== Macaca mulatta RTN3 – Reticulon [H9Z0L1] ==

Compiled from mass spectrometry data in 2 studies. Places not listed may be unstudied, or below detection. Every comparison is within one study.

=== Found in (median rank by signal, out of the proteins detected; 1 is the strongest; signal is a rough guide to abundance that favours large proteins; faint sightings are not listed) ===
• hypothalamus | rank 310 of 6100 (1 study)
• hippocampus | rank 330 of 5800 (1 study)
• superior temporal gyrus | rank 390 of 6000 (1 study)
• supramarginal gyrus | rank 460 of 6200 (1 study)
• frontal pole | rank 630 of 6000 (1 study)
• pituitary gland | rank 810 of 7200 (1 study)
• cecum | rank 830 of 6500 (1 study)
• stomach | rank 870 of 6600 (1 study)
• pancreas | rank 800 of 5300 (1 study)
• ileocecum | rank 860 of 5300 (1 study)
• kidney | rank 960 of 5900 (1 study)
• thyroid gland | rank 910 of 5000 (1 study)
• heart | rank 750 of 3300 (1 study)
• carotid artery | rank 890 of 4500 (1 study)
• lung | rank 1100 of 6200 (1 study)
• duodenum | rank 1300 of 5900 (1 study)
• dorsolateral prefrontal cortex | rank 560 of 1100 (1 study)
• adrenal gland | rank 1400 of 7100 (1 study)
• fallopian tube | rank 1400 of 6400 (1 study)
• aortic arch | rank 1200 of 4800 (1 study)
• liver | rank 1400 of 4900 (1 study)
• entorhinal cortex | rank 710 of 1300 (1 study)
• facial skin | rank 1200 of 3400 (1 study)
• spleen | rank 1700 of 6400 (1 study)
• femoral vein | rank 1300 of 3300 (1 study)
• primary visual cortex | rank 830 of 1200 (1 study)
• skin of back | rank 2000 of 5300 (1 study)
• skeletal muscle | rank 1300 of 2000 (1 study)
• uterus | rank 2100 of 4800 (1 study)
• femoral artery | rank 1800 of 3500 (1 study)
• thymus | rank 2600 of 6800 (1 study)
• ovary | rank 2100 of 4400 (1 study)